NP_001026004.1 small ribosomal subunit protein uS17 in Gallus gallus

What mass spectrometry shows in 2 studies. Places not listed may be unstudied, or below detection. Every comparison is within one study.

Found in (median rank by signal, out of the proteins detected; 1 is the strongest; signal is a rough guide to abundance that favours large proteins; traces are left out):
egg tooth — #96 of 1400 (1 study)
DF-1 cells (Gallus gallus with Infectious bursal disease virus) — #140 of 2900 (1 study)
upper beak epithelium — #110 of 1500 (1 study)
DF-1 cells — #220 of 2800 (1 study)